Caenorhabditis elegans mbf-1 – HTH cro/C1-type domain-containing protein

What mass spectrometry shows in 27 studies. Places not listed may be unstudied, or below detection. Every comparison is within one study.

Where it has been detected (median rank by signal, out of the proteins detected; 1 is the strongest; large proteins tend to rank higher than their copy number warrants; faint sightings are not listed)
• whole worm — #270 of 1400 (1 study)
• germline — #220 of 720 (1 study)
• whole body — #580 of 4900 (6 studies, 290 to 990)
• whole animal — #640 of 4700 (4 studies, 510 to 850)
• gonad — #560 of 2500 (1 study)
• L4 larva — #540 of 1700 (1 study)
• adult worm — #630 of 2100 (1 study)
• larva — #840 of 3300 (1 study)
• embryo — #650 of 1900 (1 study)
• whole organism — #1100 of 4100 (6 studies, 280 to 3200)
• dauer larva — #1100 of 3100 (1 study)
• intestine — #1000 of 2100 (1 study)
• young adult — #1700 of 5200 (2 studies, 520 to 2900)

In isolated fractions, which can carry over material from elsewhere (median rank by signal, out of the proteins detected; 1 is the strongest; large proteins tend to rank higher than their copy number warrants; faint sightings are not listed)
• larva, soluble fraction — #230 of 790 (1 study)

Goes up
• UV-B (60 mJ/cm2, 6 h) vs mock treatment [whole L1 larvae of Caenorhabditis elegans (wild type N2)]: 2-fold (n=5)
• UV-B (60 mJ/cm2, 6 h) vs mock treatment [whole L1 larvae of Caenorhabditis elegans lin-52(n771) mutants]: 1.8-fold (n=5)
• day 5 vs day 1 of adulthood, wild type [whole adult C. elegans worms]: 1.5-fold (n=4)
• daf-2(e1370) vs wild type, both at day 15 of adulthood [whole adult C. elegans worms]: 2.3-fold (n=4)

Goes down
• day 15 vs day 1 of adulthood, wild type [whole adult C. elegans worms]: 1.7-fold (n=4)
• adult day 12 vs adult day 2, both control RNAi [whole adult Caenorhabditis elegans worms fed E. coli HT115]: 3-fold (n=5)
• metformin (100 mM) vs untreated, in wild-type worms [whole wild-type Caenorhabditis elegans worms grown on E. coli]: 1.7-fold (n=3)

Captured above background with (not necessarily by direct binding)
• UV-crosslinked vs non-crosslinked oligo(dT) capture, wild type [oligo(dT) pull-downs from young adult wild-type Caenorhabditis elegans worms]: 55-fold (n=2)
• UV-crosslinked vs non-crosslinked oligo(dT) capture, vhl-1(ok161) mutant [oligo(dT) pull-downs from young adult vhl-1(ok161) mutant Caenorhabditis elegans worms]: 38-fold (n=2)

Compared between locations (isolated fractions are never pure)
• gonad vs intestine, single-worm tissue [Caenorhabditis elegans]: 2.5-fold higher (n=6)
• gonad vs intestine [Caenorhabditis elegans]: 3.4-fold higher (n=3)